# BT_3925 (Nucleoside diphosphate kinase) in Bacteroides thetaiotaomicron

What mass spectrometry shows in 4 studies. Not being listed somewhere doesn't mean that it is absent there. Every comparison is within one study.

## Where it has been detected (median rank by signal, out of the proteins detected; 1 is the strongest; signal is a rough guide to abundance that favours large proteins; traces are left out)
- cultured cells | #400 of 1900 (4 studies, 210 to 580)
- cultured cells (Bacteroides thetaiotaomicron with Agathobacter rectalis) | #540 of 2000 (1 study)

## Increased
- rokA (glucokinase) deletion vs wild type, in whole cells of Bacteroides thetaiotaomicron VPI-5482: 2x (n=5)

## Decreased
- ppGpp0 in rokA deletion vs rokA deletion alone, in whole cells of Bacteroides thetaiotaomicron VPI-5482: 1.8x (n=5)